# Histone PARylation factor 1 (Hpf1) in Rattus norvegicus

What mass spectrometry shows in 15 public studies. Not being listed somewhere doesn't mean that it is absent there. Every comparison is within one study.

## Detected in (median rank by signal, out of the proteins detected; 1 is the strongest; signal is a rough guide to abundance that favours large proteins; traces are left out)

- INS-1E cells	no. 1700 of 10000 (1 study)
- RCS cells	no. 1600 of 3400 (1 study)
- PC12 cells	no. 1900 of 3900 (1 study)
- INS-1 cells	no. 2200 of 5000 (1 study)
- heart primordium	no. 2700 of 7200 (1 study)
- thymus	no. 2100 of 3800 (1 study)
- astrocytes	no. 2500 of 3700 (1 study)
- neurointermediate lobe of pituitary	no. 4000 of 7800 (1 study)
- spermatocytes	no. 3000 of 4300 (1 study)
- primitive heart tube	no. 4100 of 7100 (1 study)
- testis	no. 3800 of 5600 (1 study)
- cultured neuronal cells	no. 4200 of 6300 (1 study)
- frontal cortex	no. 4500 of 6700 (1 study)
- spinal cord	no. 4700 of 7100 (1 study)

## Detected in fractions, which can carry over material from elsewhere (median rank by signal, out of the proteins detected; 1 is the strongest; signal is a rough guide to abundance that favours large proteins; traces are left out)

- INS-1E cells, cytoplasm	no. 850 of 6800 (1 study)

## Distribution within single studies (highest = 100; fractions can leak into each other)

- fractions of INS-1E cells: cytoplasm 100, whole 32, membranes 4, nucleus 3

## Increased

- bile acid diet (1% w/w, 10 days) vs control diet, in colonic epithelial cells isolated from male Wistar Munich rats: 1.3× (n=5)
- Tbx18 transduction vs GFP transduction, in neonatal rat ventricular myocytes in culture: 1.4× (n=5)

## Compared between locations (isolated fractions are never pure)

- cytoplasm vs total lysate, in Rattus norvegicus INS-1E cells: 2.2× higher (n=3)
- membrane fraction vs total lysate, in Rattus norvegicus INS-1E cells: 10× lower (n=3)
- nucleus vs total lysate, in Rattus norvegicus INS-1E cells: 10× lower (n=3)